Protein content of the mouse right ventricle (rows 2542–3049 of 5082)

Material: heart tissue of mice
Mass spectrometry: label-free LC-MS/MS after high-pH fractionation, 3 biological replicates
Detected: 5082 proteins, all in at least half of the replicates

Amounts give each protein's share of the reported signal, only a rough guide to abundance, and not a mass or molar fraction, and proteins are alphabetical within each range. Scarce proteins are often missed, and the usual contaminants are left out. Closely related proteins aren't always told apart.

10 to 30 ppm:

| gene | name |
| --- | --- |
| Aars2 | Alanine--tRNA ligase, mitochondrial |
| Abcc9 | ATP-binding cassette sub-family C member 9 |
| Abcd1 | ATP-binding cassette sub-family D member 1 |
| Abcf3 | ATP-binding cassette sub-family F member 3 |
| Abhd12 | Lysophosphatidylserine lipase ABHD12 |
| Acss2 | Acetyl-coenzyme A synthetase, cytoplasmic |
| Adi1 | Acireductone dioxygenase |
| Agfg1 | Arf-GAP domain and FG repeat-containing protein 1 |
| Akap9 | A kinase (PRKA) anchor protein (yotiao) 9 |
| Akr1b8 | Aldose reductase-related protein 2 |
| Akt1s1 | Proline-rich AKT1 substrate 1 |
| Alkbh7 | Alpha-ketoglutarate-dependent dioxygenase alkB homolog 7, mitochondrial |
| Ankfy1 | Rabankyrin-5 |
| Anks1a | Ankyrin repeat and SAM domain-containing protein 1A |
| Anp32e | Acidic leucine-rich nuclear phosphoprotein 32 family member E |
| Ap1g1 | adaptor protein complex AP-1, gamma 1 subunit |
| Arl3 | ADP-ribosylation factor-like protein 3 |
| Armc10 | Armadillo repeat-containing protein 10 |
| Asah1 | Acid ceramidase |
| Asb2 | Ankyrin repeat and SOCS box protein 2 |
| Atad5 | ATPase family AAA domain-containing protein 5 |
| Atl3 | Atlastin-3 |
| Atp13a1 | Endoplasmic reticulum transmembrane helix translocase |
| Atp6v1f | V-type proton ATPase subunit F |
| Babam1 | BRISC and BRCA1-A complex member 1 |
| BC031181 | UPF0729 protein C18orf32 homolog |
| Bnip3 | BCL2/adenovirus E1B 19 kDa protein-interacting protein 3 |
| Brcc3 | Lys-63-specific deubiquitinase BRCC36 |
| Brox | BRO1 domain-containing protein BROX |
| Bst2 | Bone marrow stromal antigen 2 |
| C4bpa | C4b-binding protein |
| Ca3 | Carbonic anhydrase 3 |
| Ccar1 | Cell division cycle and apoptosis regulator protein 1 |
| Ccar2 | Cell cycle and apoptosis regulator protein 2 |
| Cd200 | CD200 antigen |
| Cdc37l1 | Hsp90 co-chaperone Cdc37-like 1 |
| Cdnf | Cerebral dopamine neurotrophic factor |
| Cfp | Properdin |
| Chmp2b | Charged multivesicular body protein 2b |
| Cnn3 | Calponin-3 |
| Col15a1 | Collagen alpha-1(XV) chain |
| Commd3 | COMM domain-containing protein 3 |
| Commd9 | COMM domain-containing protein 9 |
| Copz1 | Coatomer subunit zeta-1 |
| Cox19 | Cytochrome c oxidase assembly protein COX19 |
| Cpq | Carboxypeptidase Q |
| Csnk1a1 | Casein kinase I isoform alpha |
| Ctsh | Pro-cathepsin H |
| Ddx21 | Nucleolar RNA helicase 2 |
| Dennd4c | DENN domain-containing protein 4C |
| Dhx30 | ATP-dependent RNA helicase DHX30 |
| Dhx9 | DEAH (Asp-Glu-Ala-His) box polypeptide 9 |
| Diaph1 | diaphanous homolog 1 (Drosophila) |
| Dmtn | Dematin |
| Dnlz | DNL-type zinc finger protein |
| Dpp4 | Dipeptidyl peptidase 4 |
| Drg1 | Developmentally-regulated GTP-binding protein 1 |
| Ehbp1 | EH domain-binding protein 1 |
| Eif1ax | Eukaryotic translation initiation factor 1A, X-chromosomal |
| Emc8 | ER membrane protein complex subunit 8 |
| Enah | enabled homolog (Drosophila) |
| Enoph1 | Enolase-phosphatase E1 |
| Eral1 | GTPase Era, mitochondrial |
| Exoc1 | exocyst complex component 1 |
| Fam98b | Protein FAM98B |
| Fbxo22 | F-box only protein 22 |
| Fcgrt | IgG receptor FcRn large subunit p51 |
| Fdx2 | Ferredoxin-2, mitochondrial |
| Fkbp10 | Peptidyl-prolyl cis-trans isomerase FKBP10 |
| Fkbp2 | Peptidyl-prolyl cis-trans isomerase FKBP2 |
| Fsd2 | Fibronectin type III and SPRY domain-containing protein 2 |
| Ftl1 | ferritin light chain 1 |
| Gipc1 | PDZ domain-containing protein GIPC1 |
| Glrx2 | Glutaredoxin-2, mitochondrial |
| Gm4788 | predicted gene 4788 |
| Gmpr2 | GMP reductase 2 |
| Gns | N-acetylglucosamine-6-sulfatase |
| Gpalpp1 | GPALPP motifs-containing protein 1 |
| Gpihbp1 | Glycosylphosphatidylinositol-anchored high density lipoprotein-binding protein 1 |
| Gsk3a | Glycogen synthase kinase-3 alpha |
| Gtf2i | General transcription factor II-I |
| Gtpbp6 | GTP binding protein 6 (putative) |
| H2-K1 | H-2 class I histocompatibility antigen, K-B alpha chain |
| Hacd2 | Very-long-chain (3R)-3-hydroxyacyl-CoA dehydratase 2 |
| Hax1 | HCLS1-associated protein X-1 |
| Hcls1 | Hematopoietic lineage cell-specific protein |
| Hdhd3 | Haloacid dehalogenase-like hydrolase domain-containing protein 3 |
| Hebp1 | heme binding protein 1 |
| Hnrnpul2 | Heterogeneous nuclear ribonucleoprotein U-like protein 2 |
| Hook1 | Protein Hook homolog 1 |
| Hpcal1 | Hippocalcin-like protein 1 |
| Hs1bp3 | HCLS1-binding protein 3 |
| Hspa13 | Heat shock 70 kDa protein 13 |
| Hspa2 | Heat shock-related 70 kDa protein 2 |
| Htatsf1 | 17S U2 SnRNP complex component HTATSF1 |
| Ilf2 | Interleukin enhancer-binding factor 2 |
| Inmt | Indolethylamine N-methyltransferase |
| Itga5 | Integrin alpha-5 |
| Kcmf1 | E3 ubiquitin-protein ligase KCMF1 |
| Klhl31 | kelch-like 31 |
| Krt8 | Keratin, type II cytoskeletal 8 |
| Lancl2 | LanC-like protein 2 |
| Larp1 | La-related protein 1 |
| Lclat1 | Lysocardiolipin acyltransferase 1 |
| Lcmt1 | leucine carboxyl methyltransferase 1 |
| Lgalsl | Galectin-related protein |
| Lrrc57 | leucine rich repeat containing 57 |
| Lyrm9 | LYR motif-containing protein 9 |
| Lztfl1 | Leucine zipper transcription factor-like protein 1 |
| Maoa | Amine oxidase [flavin-containing] A |
| Map1b | Microtubule-associated protein 1B |
| Map1s | Microtubule-associated protein 1S |
| Map3k5 | Mitogen-activated protein kinase kinase kinase 5 |
| Mapk15 | Mitogen-activated protein kinase 15 |
| Mapk8ip3 | C-Jun-amino-terminal kinase-interacting protein 3 |
| Mecp2 | Methyl-CpG-binding protein 2 |
| Metap1d | Methionine aminopeptidase 1D, mitochondrial |
| Mfge8 | Lactadherin |
| Mical3 | microtubule associated monooxygenase, calponin and LIM domain containing 3 |
| Mpv17 | Mitochondrial inner membrane protein Mpv17 |
| Mrpl32 | mitochondrial ribosomal protein L32 |
| Mrpl42 | Large ribosomal subunit protein mL42 |
| Mrps33 | Small ribosomal subunit protein mS33 |
| Mtor | Serine/threonine-protein kinase mTOR |
| Mtrex | Exosome RNA helicase MTR4 |
| Mtus1 | mitochondrial tumor suppressor 1 |
| Mul1 | Mitochondrial ubiquitin ligase activator of NFKB 1 |
| Myg1 | MYG1 exonuclease |
| Myl12b | Myosin regulatory light chain 12B |
| Nde1 | Nuclear distribution protein nudE homolog 1 |
| Nfia | Nuclear factor 1 A-type |
| Ngly1 | Peptide-N(4)-(N-acetyl-beta-glucosaminyl)asparagine amidase |
| Nisch | Nischarin |
| Nudt12 | NAD-capped RNA hydrolase NUDT12 |
| Nudt13 | NAD(P)H pyrophosphatase NUDT13, mitochondrial |
| Nudt19 | Acyl-coenzyme A diphosphatase NUDT19 |
| Nxpe5 | neurexophilin and PC-esterase domain family, member 5 |
| Oga | Protein O-GlcNAcase |
| Ogfr | Opioid growth factor receptor |
| Optn | Optineurin |
| Osbpl8 | Oxysterol-binding protein-related protein 8 |
| Palm | Paralemmin-1 |
| Parp4 | Protein mono-ADP-ribosyltransferase PARP4 |
| Pcna | Proliferating cell nuclear antigen |
| Pdf | Peptide deformylase, mitochondrial |
| Pds5b | Sister chromatid cohesion protein PDS5 homolog B |
| Pet100 | Protein PET100 homolog, mitochondrial |
| Pex11b | Peroxisomal membrane protein 11B |
| Phkb | Phosphorylase b kinase regulatory subunit beta |
| Pip4k2b | Phosphatidylinositol 5-phosphate 4-kinase type-2 beta |
| Pisd | Phosphatidylserine decarboxylase proenzyme, mitochondrial |
| Pla2g12a | Group XIIA secretory phospholipase A2 |
| Polr2b | DNA-directed RNA polymerase II subunit RPB2 |
| Postn | Periostin |
| Ppp1r11 | protein phosphatase 1, regulatory (inhibitor) subunit 11 |
| Ppp2r3a | protein phosphatase 2, regulatory subunit B, alpha |
| Ppp2r5e | Serine/threonine-protein phosphatase 2A 56 kDa regulatory subunit epsilon isoform |
| Ppp6r1 | Serine/threonine-protein phosphatase 6 regulatory subunit 1 |
| Prkaa1 | 5'-AMP-activated protein kinase catalytic subunit alpha-1 |
| Prkra | Interferon-inducible double-stranded RNA-dependent protein kinase activator A |
| Prpf8 | Pre-mRNA-processing-splicing factor 8 |
| Prpsap2 | Phosphoribosyl pyrophosphate synthase-associated protein 2 |
| Psme3 | Proteasome activator complex subunit 3 |
| Psmf1 | Proteasome inhibitor PI31 subunit |
| Pspc1 | Paraspeckle component 1 |
| Pter | N-acetyltaurine hydrolase |
| Ptgds | Prostaglandin-H2 D-isomerase |
| Pum1 | Pumilio homolog 1 |
| Qsox1 | Sulfhydryl oxidase 1 |
| Rab5c | RAB5C, member RAS oncogene family |
| Rab8a | Ras-related protein Rab-8A |
| Rcc2 | Protein RCC2 |
| Rcn2 | Reticulocalbin-2 |
| Rcn3 | Reticulocalbin-3 |
| Rfk | Riboflavin kinase |
| Rhog | Rho-related GTP-binding protein RhoG |
| Rimoc1 | RAB7A-interacting MON1-CCZ1 complex subunit 1 |
| Rnf7 | RING-box protein 2 |
| Rpa1 | replication protein A1 |
| Safb | Scaffold attachment factor B1 |
| Sars2 | Serine--tRNA ligase, mitochondrial |
| Scarb2 | Lysosome membrane protein 2 |
| Sdcbp | Syntenin-1 |
| Sdhaf4 | Succinate dehydrogenase assembly factor 4, mitochondrial |
| Sec24b | Sec24 related gene family, member B (S. cerevisiae) |
| Sec61b | Protein transport protein Sec61 subunit beta |
| Sec62 | Translocation protein SEC62 |
| Serf2/Serf1 | Small EDRK-rich factor 2 |
| Serpina6 | Corticosteroid-binding globulin |
| Serpinf1 | Pigment epithelium-derived factor |
| Sf3a1 | Splicing factor 3A subunit 1 |
| Sf3a3 | Splicing factor 3A subunit 3 |
| Sfxn3 | Sideroflexin-3 |
| Sh3bgrl | Adapter Sh3bgrl |
| Sik3 | Serine/threonine-protein kinase SIK3 |
| Sirt4 | NAD-dependent protein lipoamidase sirtuin-4, mitochondrial |
| Slain2 | SLAIN motif-containing protein 2 |
| Smim12 | Small integral membrane protein 12 |
| Snap47 | Synaptosomal-associated protein 47 |
| Snrpa | U1 small nuclear ribonucleoprotein A |
| Snrpf | Small nuclear ribonucleoprotein F |
| Snu13 | NHP2-like protein 1 |
| Snx27 | Sorting nexin-27 |
| Spcs2 | Signal peptidase complex subunit 2 |
| Srp9 | Signal recognition particle 9 kDa protein |
| Steap3 | STEAP family member 3 |
| Stk10 | Serine/threonine-protein kinase 10 |
| Strn | Striatin |
| Strn4 | Striatin-4 |
| Tbc1d9b | TBC1 domain family member 9B |
| Tgfb1i1 | Transforming growth factor beta-1-induced transcript 1 protein |
| Thnsl1 | Threonine synthase-like 1 |
| Thumpd1 | THUMP domain-containing protein 1 |
| Tmtc3 | transmembrane and tetratricopeptide repeat containing 3 |
| Tmx3 | Protein disulfide-isomerase TMX3 |
| Tmx4 | Thioredoxin-related transmembrane protein 4 |
| Trabd | TraB domain-containing protein |
| Trappc8 | trafficking protein particle complex 8 |
| Trim25 | E3 ubiquitin/ISG15 ligase TRIM25 |
| Ttc7b | Tetratricopeptide repeat protein 7B |
| Tubb2a | Tubulin beta-2A chain |
| U2af2 | U2 small nuclear ribonucleoprotein auxiliary factor (U2AF) 2 |
| Uaca | uveal autoantigen with coiled-coil domains and ankyrin repeats |
| Uba52/Ubb/Ubc | Ubiquitin-ribosomal protein eL40 fusion protein |
| Ubl5 | Ubiquitin-like protein 5 |
| Ubr3 | E3 ubiquitin-protein ligase UBR3 |
| Umps | Uridine 5'-monophosphate synthase |
| Uqcc1 | Ubiquinol-cytochrome c reductase complex assembly factor 1 |
| Urod | Uroporphyrinogen decarboxylase |
| Uros | Uroporphyrinogen-III synthase |
| Usp19 | Ubiquitin carboxyl-terminal hydrolase 19 |
| Vcpip1 | valosin containing protein (p97)/p47 complex interacting protein 1 |
| Vps13a | Intermembrane lipid transfer protein VPS13A |
| Vps26b | Vacuolar protein sorting-associated protein 26B |
| Wasf2 | Actin-binding protein WASF2 |
| Wdfy3 | WD repeat and FYVE domain-containing protein 3 |
| Wdr7 | WD repeat-containing protein 7 |
| Yap1 | Transcriptional coactivator YAP1 |
| Zfand1 | AN1-type zinc finger protein 1 |
| Znf22 | Zinc finger protein 22 |
| Zpr1 | Zinc finger protein ZPR1 |

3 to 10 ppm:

| gene | protein |
| --- | --- |
| Acot8 | Acyl-coenzyme A thioesterase 8 |
| Acta1 | Actin, alpha skeletal muscle |
| Add2 | Beta-adducin |
| Afg3l1 | Mitochondrial inner membrane m-AAA protease component AFG3L1 |
| Agap3 | ArfGAP with GTPase domain, ankyrin repeat and PH domain 3 |
| Agt | angiotensinogen (serpin peptidase inhibitor, clade A, member 8) |
| Aifm2 | Ferroptosis suppressor protein 1 |
| Alpk2 | Alpha-protein kinase 2 |
| Ankrd28 | Serine/threonine-protein phosphatase 6 regulatory ankyrin repeat subunit A |
| Aox1 | aldehyde oxidase 1 |
| Ap3d1 | AP-3 complex subunit delta-1 |
| Ap3m1 | AP-3 complex subunit mu-1 |
| Apom | Apolipoprotein M |
| Appl2 | DCC-interacting protein 13-beta |
| Arf5 | ADP-ribosylation factor 5 |
| Arfgef1 | Brefeldin A-inhibited guanine nucleotide-exchange protein 1 |
| Arfgef2 | Brefeldin A-inhibited guanine nucleotide-exchange protein 2 |
| Arfip1 | Arfaptin-1 |
| Arhgap5 | Rho GTPase-activating protein 5 |
| Arhgef2 | Rho guanine nucleotide exchange factor 2 |
| Arl8b | ADP-ribosylation factor-like protein 8B |
| Armt1 | Damage-control phosphatase ARMT1 |
| Ate1 | Arginyl-tRNA--protein transferase 1 |
| Atg3 | Ubiquitin-like-conjugating enzyme ATG3 |
| Atp6v1d | V-type proton ATPase subunit D |
| Bag1 | BCL2-associated athanogene 1 |
| Bag5 | BAG family molecular chaperone regulator 5 |
| Baz1b | Tyrosine-protein kinase BAZ1B |
| Bles03 | UPF0696 protein C11orf68 homolog |
| Brk1 | Protein BRICK1 |
| Cacna1c | calcium channel, voltage-dependent, L type, alpha 1C subunit |
| Camk2a | Calcium/calmodulin-dependent protein kinase type II subunit alpha |
| Carm1 | Histone-arginine methyltransferase CARM1 |
| Caskin2 | Caskin-2 |
| Cbl | Casitas B-lineage lymphoma |
| Cbr3 | Carbonyl reductase [NADPH] 3 |
| Ccdc124 | Coiled-coil domain-containing protein 124 |
| Ccs | Copper chaperone for superoxide dismutase |
| Cd2ap | CD2-associated protein |
| Cd81 | CD81 antigen |
| Cdkn1b | Cyclin-dependent kinase inhibitor 1B |
| Chd6 | Chromodomain-helicase-DNA-binding protein 6 |
| Chmp1b2 | Charged multivesicular body protein 1B2 |
| Chmp3 | Charged multivesicular body protein 3 |
| Chpt1 | choline phosphotransferase 1 |
| Chtop | Chromatin target of PRMT1 protein |
| Ciao3 | Cytosolic iron-sulfur assembly component 3 |
| Clcc1 | chloride channel CLIC-like 1 |
| Cnot1 | CCR4-NOT transcription complex subunit 1 |
| Cnp | 2',3'-cyclic-nucleotide 3'-phosphodiesterase |
| Cnst | Consortin |
| Coasy | Bifunctional coenzyme A synthase |
| Col1a1 | Collagen alpha-1(I) chain |
| Commd1 | COMM domain-containing protein 1 |
| Cops7b | COP9 signalosome complex subunit 7b |
| Coq4 | Ubiquinone biosynthesis protein COQ4 homolog, mitochondrial |
| Cpb2 | Carboxypeptidase B2 |
| Cpn1 | Carboxypeptidase N catalytic chain |
| Crnkl1 | Crooked neck-like protein 1 |
| Cryl1 | Lambda-crystallin homolog |
| Cryzl1 | Quinone oxidoreductase-like protein 1 |
| Csk | Tyrosine-protein kinase CSK |
| Ctsz | Cathepsin Z |
| Cuta | Protein CutA |
| Cutc | Copper homeostasis protein cutC homolog |
| Cyp4b1 | Cytochrome P450 4B1 |
| D2hgdh | D-2-hydroxyglutarate dehydrogenase, mitochondrial |
| D3Ertd751e | UPF0462 protein C4orf33 homolog |
| Dcaf6 | DDB1- and CUL4-associated factor 6 |
| Ddi2 | Protein DDI1 homolog 2 |
| Ddo | D-aspartate oxidase |
| Ddx42 | ATP-dependent RNA helicase DDX42 |
| Ddx46 | DEAD (Asp-Glu-Ala-Asp) box polypeptide 46 |
| Dffa | DNA fragmentation factor subunit alpha |
| Dnajc13 | DnaJ (Hsp40) homolog, subfamily C, member 13 |
| Dpy30 | Protein dpy-30 homolog |
| Eef1akmt1 | N-6 adenine-specific DNA methyltransferase 2 (putative) |
| Eefsec | Selenocysteine-specific elongation factor |
| Efl1 | Elongation factor-like GTPase 1 |
| Eif2b1 | Translation initiation factor eIF2B subunit alpha |
| Eif2b2 | Translation initiation factor eIF2B subunit beta |
| Eif2s3y | Eukaryotic translation initiation factor 2 subunit 3, Y-linked |
| Emc7 | Endoplasmic reticulum membrane protein complex subunit 7 |
| Enpep | Glutamyl aminopeptidase |
| ENSMUSG00000025102 | UPF0235 protein C15orf40 homolog |
| ENSMUSG00000049643 | RIKEN cDNA 2310022A10 gene |
| ENSMUSG00000054676 | RIKEN cDNA 1600014C10 gene |
| ENSMUSG00000090066 | Uncharacterized protein C4orf54 homolog |
| Ero1a | ERO1-like protein alpha |
| Esam | Endothelial cell-selective adhesion molecule |
| Ewsr1 | RNA-binding protein EWS |
| Exoc7 | Exocyst complex component 7 |
| Fastkd2 | FAST kinase domain-containing protein 2, mitochondrial |
| Fbxo6 | F-box only protein 6 |
| Fcho2 | F-BAR domain only protein 2 |
| Fhl3 | Four and a half LIM domains protein 3 |
| Fkbp5 | Peptidyl-prolyl cis-trans isomerase FKBP5 |
| Flii | Protein flightless-1 homolog |
| Fnta | Protein farnesyltransferase/geranylgeranyltransferase type-1 subunit alpha |
| Fv1 | Friend virus susceptibility protein 1 |
| Gaa | Lysosomal alpha-glucosidase |
| Gbp9 | guanylate-binding protein 9 |
| Gfus | GDP-L-fucose synthase |
| Gm10273 | predicted pseudogene 10273 |
| Gmds | GDP-mannose 4,6 dehydratase |
| Gnaq | Guanine nucleotide-binding protein G(q) subunit alpha |
| Gopc | golgi associated PDZ and coiled-coil motif containing |
| Gpt2 | Alanine aminotransferase 2 |
| Gpx7 | Glutathione peroxidase 7 |
| H6pd | hexose-6-phosphate dehydrogenase (glucose 1-dehydrogenase) |
| Hdac1 | Histone deacetylase 1 |
| Higd2a | HIG1 domain family member 2A |
| Icam1 | Intercellular adhesion molecule 1 |
| Icam2 | Intercellular adhesion molecule 2 |
| Igtp | Immunity-related GTPase family M protein 3 |
| Itgav | Integrin alpha-V |
| Itm2b | Integral membrane protein 2B |
| Jak1 | Janus kinase 1 |
| Jph1 | Junctophilin-1 |
| Kcnj11 | potassium inwardly rectifying channel, subfamily J, member 11 |
| Kcnq1 | Potassium voltage-gated channel subfamily KQT member 1 |
| Khk | ketohexokinase |
| Kiaa1468 | RIKEN cDNA 2310035C23 gene |
| Klc2 | kinesin light chain 2 |
| Klc4 | Kinesin light chain 4 |
| Kpna1 | Importin subunit alpha-5 |
| Kras | GTPase KRas |
| Lipt1 | Lipoyl amidotransferase LIPT1, mitochondrial |
| Lmod3 | Leiomodin-3 |
| Lsm4 | LSM4 homolog, U6 small nuclear RNA associated (S. cerevisiae) |
| Lsm6 | U6 snRNA-associated Sm-like protein LSm6 |
| Man2b1 | Lysosomal alpha-mannosidase |
| Manba | mannosidase, beta A, lysosomal |
| Mark2 | MAP/microtubule affinity-regulating kinase 2 |
| Mbl1 | mannose-binding lectin (protein A) 1 |
| Mbnl2 | Muscleblind-like protein 2 |
| Mettl26 | Methyltransferase-like 26 |
| Mettl7a1 | methyltransferase like 7A1 |
| Mgst3 | Glutathione S-transferase 3, mitochondrial |
| Mien1 | Migration and invasion enhancer 1 |
| Mkrn2 | E3 ubiquitin-protein ligase makorin-2 |
| Mmgt1 | ER membrane protein complex subunit 5 |
| Mrpl21 | Large ribosomal subunit protein bL21m |
| Mrps14 | Small ribosomal subunit protein uS14m |
| Mrps2 | Small ribosomal subunit protein uS2m |
| Msrb1 | Methionine-R-sulfoxide reductase B1 |
| Mtrf1l | Peptide chain release factor 1-like, mitochondrial |
| Mup20 | Major urinary protein 20 |
| Naa25 | N-alpha-acetyltransferase 25, NatB auxiliary subunit |
| Nck1 | SH2/SH3 adapter protein Nck1 |
| Nckap1 | Nck-associated protein 1 |
| Nelfb | Negative elongation factor B |
| Nes | Nestin |
| Nfib | Nuclear factor 1 B-type |
| Nfkb1 | Nuclear factor NF-kappa-B p105 subunit |
| Nme1 | Nucleoside diphosphate kinase A |
| Nrbp1 | Nuclear receptor-binding protein |
| Nrdc | Nardilysin |
| Nsun2 | RNA cytosine C(5)-methyltransferase NSUN2 |
| Nucb2 | Nucleobindin-2 |
| Nucks1 | Nuclear ubiquitous casein and cyclin-dependent kinase substrate 1 |
| Nudcd2 | NudC domain-containing protein 2 |
| Nudt5 | ADP-sugar pyrophosphatase |
| Numb | Protein numb homolog |
| Nup54 | Nuclear pore complex protein Nup54 |
| Osbpl11 | oxysterol binding protein-like 11 |
| Osbpl9 | oxysterol binding protein-like 9 |
| P4ha2 | procollagen-proline, 2-oxoglutarate 4-dioxygenase (proline 4-hydroxylase), alpha II polypeptide |
| Parl | Presenilin-associated rhomboid-like protein, mitochondrial |
| Pck2 | phosphoenolpyruvate carboxykinase 2 (mitochondrial) |
| Pdcl3 | Phosducin-like protein 3 |
| Pex14 | Peroxisomal membrane protein PEX14 |
| Pglyrp2 | N-acetylmuramoyl-L-alanine amidase |
| Phf5a | PHD finger-like domain-containing protein 5A |
| Phgdh | D-3-phosphoglycerate dehydrogenase |
| Pip4k2c | Phosphatidylinositol 5-phosphate 4-kinase type-2 gamma |
| Pkig | cAMP-dependent protein kinase inhibitor gamma |
| Pklr | pyruvate kinase liver and red blood cell |
| Prkacb | cAMP-dependent protein kinase catalytic subunit beta |
| Prmt5 | protein arginine N-methyltransferase 5 |
| Prxl2a | Peroxiredoxin-like 2A |
| Pygl | Glycogen phosphorylase, liver form |
| Rab3ip | Rab-3A-interacting protein |
| Rabgap1l | Rab GTPase-activating protein 1-like |
| Rbm20 | RNA-binding protein 20 |
| Rbm25 | RNA-binding protein 25 |
| Rbm39 | RNA-binding protein 39 |
| Rbm8a | RNA-binding protein 8A |
| Rbsn | Rabenosyn-5 |
| Rcn1 | Reticulocalbin-1 |
| Rela | Transcription factor p65 |
| Rftn1 | Raftlin |
| Rhob | Rho-related GTP-binding protein RhoB |
| Rhoc | Rho-related GTP-binding protein RhoC |
| Rin3 | Ras and Rab interactor 3 |
| Rmnd1 | Required for meiotic nuclear division protein 1 homolog |
| Rnase4 | ribonuclease, RNase A family 4 |
| Rraga/Rragb | Ras-related GTP-binding protein A |
| Ryr1 | Ryanodine receptor 1 |
| Sart3 | Spliceosome associated factor 3, U4/U6 recycling protein |
| Scamp3 | Secretory carrier-associated membrane protein 3 |
| Sdf2 | Stromal cell-derived factor 2 |
| Sdhaf1 | Succinate dehydrogenase assembly factor 1, mitochondrial |
| Sdhc | Succinate dehydrogenase cytochrome b560 subunit, mitochondrial |
| Sdhd | Succinate dehydrogenase [ubiquinone] cytochrome b small subunit, mitochondrial |
| Sdsl | Serine dehydratase-like |
| Selenoo | Protein adenylyltransferase SelO, mitochondrial |
| Sh3gl1 | Endophilin-A2 |
| Skic8 | Superkiller complex protein 8 |
| Slc12a4 | Solute carrier family 12 member 4 |
| Slc25a1 | Tricarboxylate transport protein, mitochondrial |
| Slc25a10 | Mitochondrial dicarboxylate carrier |
| Slc25a24 | Mitochondrial adenyl nucleotide antiporter SLC25A24 |
| Smcr8 | Guanine nucleotide exchange protein SMCR8 |
| Smim8 | Small integral membrane protein 8 |
| Smpd2 | Sphingomyelin phosphodiesterase 2 |
| Smtnl2 | Smoothelin-like protein 2 |
| Sntb1 | Beta-1-syntrophin |
| Sparc | SPARC |
| Sptbn2 | spectrin beta, non-erythrocytic 2 |
| Sqstm1 | Sequestosome-1 |
| Stam | Signal transducing adapter molecule 1 |
| Stk38l | Serine/threonine-protein kinase 38-like |
| Stt3b | STT3, subunit of the oligosaccharyltransferase complex, homolog B (S. cerevisiae) |
| Stx5 | Syntaxin-5 |
| Sumo1 | Small ubiquitin-related modifier 1 |
| Syap1 | Synapse-associated protein 1 |
| Tacc3 | transforming, acidic coiled-coil containing protein 3 |
| Tango6 | Transport and Golgi organization protein 6 homolog |
| Taok1 | Serine/threonine-protein kinase TAO1 |
| Tapt1 | Transmembrane anterior posterior transformation protein 1 |
| Tatdn1 | TatD DNase domain containing 1 |
| Tcaim | T cell activation inhibitor, mitochondrial |
| Tcerg1 | Transcription elongation regulator 1 |
| Thbd | Thrombomodulin |
| Thtpa | Thiamine-triphosphatase |
| Thy1 | Thy-1 membrane glycoprotein |
| Tmem109 | Voltage-gated monoatomic cation channel TMEM109 |
| Tmem214 | transmembrane protein 214 |
| Tmem256 | Transmembrane protein 256 |
| Tnfaip8 | tumor necrosis factor, alpha-induced protein 8 |
| Tomm40l | Mitochondrial import receptor subunit TOM40B |
| Trappc6b | Trafficking protein particle complex subunit 6B |
| Trim63 | tripartite motif-containing 63 |
| Trio | Triple functional domain protein |
| Triobp | TRIO and F-actin-binding protein |
| Tsc22d4 | TSC22 domain family protein 4 |
| Tsn | Translin |
| Ttc1 | Tetratricopeptide repeat protein 1 |
| U2af1 | Splicing factor U2AF 35 kDa subunit |
| Uba5 | Ubiquitin-like modifier-activating enzyme 5 |
| Ubap2 | Ubiquitin-associated protein 2 |
| Ube2f | NEDD8-conjugating enzyme UBE2F |
| Ubr2 | E3 ubiquitin-protein ligase UBR2 |
| Uqcc4 | Ubiquinol-cytochrome c reductase complex assembly factor 4 |
| Use1 | Vesicle transport protein USE1 |
| Vcan | versican |
| Vps16 | vacuolar protein sorting 16 (yeast) |
| Vps37c | Vacuolar protein sorting-associated protein 37C |
| Vwa1 | von Willebrand factor A domain-containing protein 1 |
| Wars2 | Tryptophan--tRNA ligase, mitochondrial |
| Washc2 | WASH complex subunit 2 |
| Wdr26 | WD repeat-containing protein 26 |
| Wdr48 | WD repeat-containing protein 48 |
| Zc3hav1 | Zinc finger CCCH-type antiviral protein 1 |
| Zfr | Zinc finger RNA-binding protein |
| Zmpste24 | CAAX prenyl protease 1 homolog |